## NHLRC3, NHL repeat containing 3, Equus caballus

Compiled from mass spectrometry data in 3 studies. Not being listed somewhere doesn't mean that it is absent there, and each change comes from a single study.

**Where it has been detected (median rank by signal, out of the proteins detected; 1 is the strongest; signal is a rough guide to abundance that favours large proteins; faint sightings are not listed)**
  myofibroblasts	rank 1500 of 3200 (1 study)
  superficial digital flexor tendon	rank 2000 of 4600 (1 study)
  deep digital flexor tendon	rank 2000 of 3900 (1 study)
  common digital extensor tendon	rank 2100 of 3800 (1 study)
  articular cartilage	rank 1900 of 3000 (1 study)